== Spg21 – Maspardin, Rattus norvegicus ==

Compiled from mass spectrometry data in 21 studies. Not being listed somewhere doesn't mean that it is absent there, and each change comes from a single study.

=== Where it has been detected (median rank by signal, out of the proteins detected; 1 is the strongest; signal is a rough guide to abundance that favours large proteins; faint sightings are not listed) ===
  NR8383 cells | rank 1900 of 6000 (1 study)
  cultured neuronal cells | rank 2500 of 6300 (1 study)
  bone marrow mesenchymal stromal cells | rank 3000 of 7300 (1 study)
  PC12 cells | rank 2300 of 3900 (1 study)
  kidney | rank 3200 of 7600 (2 studies, 2400 to 4000)
  INS-1 832/13 cells | rank 2200 of 3200 (1 study)
  spinal cord | rank 3200 of 6000 (2 studies, 3100 to 3200)
  lateral septum | rank 2600 of 3800 (1 study)
  cardiomyocytes | rank 3200 of 5500 (1 study)
  liver | rank 3300 of 5900 (2 studies, 2300 to 4400)
  kidney tubules | rank 3400 of 5900 (1 study)
  INS-1 cells | rank 3200 of 5000 (1 study)
  neurointermediate lobe of pituitary | rank 4000 of 7400 (2 studies, 3500 to 4600)
  frontal cortex | rank 4000 of 6700 (1 study)
  INS-1E cells | rank 5700 of 10000 (1 study)
  heart primordium | rank 5000 of 7200 (1 study)

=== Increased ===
  membrane-enriched fraction of rat L6 myoblast cell line differentiated into myotubes; 1 day of differentiation vs undifferentiated myoblasts: 1.5× (n=3)
  membrane-enriched fraction of rat L6 myoblast cell line differentiated into myotubes; 3 days of differentiation vs undifferentiated myoblasts: 1.6× (n=3)
  membrane-enriched fraction of rat L6 myoblast cell line differentiated into myotubes; 7-day myotubes vs undifferentiated myoblasts: 1.6× (n=3)
  primary cells from DMBA-induced mammary tumours of female Wistar rats, expanded in culture; 3D spheroid culture vs 2D monolayer culture: 1.8× (n=5)

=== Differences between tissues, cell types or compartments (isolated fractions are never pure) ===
  Rattus norvegicus INS-1E cells; cytoplasm vs total lysate: 2.1× lower (n=3)
  Rattus norvegicus INS-1E cells; membrane fraction vs total lysate: 1.6× higher (n=3)
  Rattus norvegicus; tubules vs glomeruli, after ex vivo perifusion: 2.4× higher (n=3)